Xaa-Pro aminopeptidase (LOC100803268), Glycine max [I1LHN4]

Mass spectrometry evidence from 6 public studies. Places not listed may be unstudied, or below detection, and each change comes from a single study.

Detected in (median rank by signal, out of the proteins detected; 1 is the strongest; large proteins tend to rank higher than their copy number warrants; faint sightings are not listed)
  leaf — no. 580 of 7200 (1 study)
  radicle — no. 580 of 3100 (1 study)
  root — no. 890 of 5500 (1 study)
  tofu — no. 580 of 1300 (1 study)
  alternative protein food — no. 1200 of 4300 (1 study)
  miso (microbial community with Glycine max) — no. 740 of 1200 (1 study)
  seed — no. 1800 of 3500 (1 study)